Title: coaBC (Coenzyme A biosynthesis bifunctional protein CoaBC) in Bacillus subtilis

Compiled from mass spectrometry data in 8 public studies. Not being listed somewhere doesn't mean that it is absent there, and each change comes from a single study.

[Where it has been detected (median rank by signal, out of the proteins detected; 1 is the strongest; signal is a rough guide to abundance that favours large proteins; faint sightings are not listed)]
- cultured cells; no. 740 of 1700 (5 studies, 450 to 920)
- pellicle biofilm; no. 940 of 2500 (1 study)
- spores; no. 920 of 1500 (2 studies, 850 to 1000)

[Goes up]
- Bacillus subtilis 168 cells grown in LB; transition phase vs late exponential phase, (p)ppGpp0 ymcA double mutant: 1.5-fold (n=4)

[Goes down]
- Bacillus subtilis PY79 cells with stop codons in rsbRA and rsbS and deletion of other stressosome components; 3% ethanol (60 min) vs untreated, in rsbRA/rsbS stop-codon strain: 1.6-fold (n=3)